## Schizosaccharomyces pombe 5-aminolevulinate synthase, mitochondrial (hem1)

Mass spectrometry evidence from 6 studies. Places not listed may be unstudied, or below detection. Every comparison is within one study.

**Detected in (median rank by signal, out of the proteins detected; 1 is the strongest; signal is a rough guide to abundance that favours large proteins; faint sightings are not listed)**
- cultured cells | rank 520 of 1800 (4 studies, 450 to 600)

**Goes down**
- fission yeast p41-nmt1:slp1 cells grown in EMM | thiamine (3 h, slp1 repression) vs no thiamine (3 h) | 1.6x (n=4)
- fission yeast p41-nmt1:slp1 cells grown in EMM | thiamine (4 h, slp1 repression) vs 0 h | 1.9x (n=4)
- fission yeast p41-nmt1:slp1 cells grown in EMM | thiamine (5 h, slp1 repression) vs 0 h | 2.6x (n=4)
- fission yeast p41-nmt1:slp1 cells grown in EMM | thiamine (6 h, slp1 repression) vs 0 h | 3.1x (n=4)
- culture medium of Schizosaccharomyces pombe cells grown in defined synthetic medium for 12 h | phosphate starvation for 12 h vs phosphate-replete medium | 1.5x (n=3)

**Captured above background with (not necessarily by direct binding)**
- anti-GFP pull-downs from fission yeast cells | Hap2-GFP pull-down vs untagged control | 2x (n=3)